# Sperm-Specific family, class Q (ssq-1) in Caenorhabditis elegans

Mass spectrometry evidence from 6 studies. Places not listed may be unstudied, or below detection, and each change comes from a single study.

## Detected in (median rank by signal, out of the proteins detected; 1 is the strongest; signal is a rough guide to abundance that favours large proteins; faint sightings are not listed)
- whole body  rank 2000 of 3500 (2 studies, 1200 to 2800)
- whole organism  rank 3100 of 4800 (2 studies, 2900 to 3300)

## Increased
- day 5 vs day 1 of adulthood, wild type [whole adult C. elegans worms]: 2.3-fold (n=4)

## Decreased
- adult day 12 vs adult day 2, both control RNAi [whole adult Caenorhabditis elegans worms fed E. coli HT115]: quantified only in control day 2 (n=5)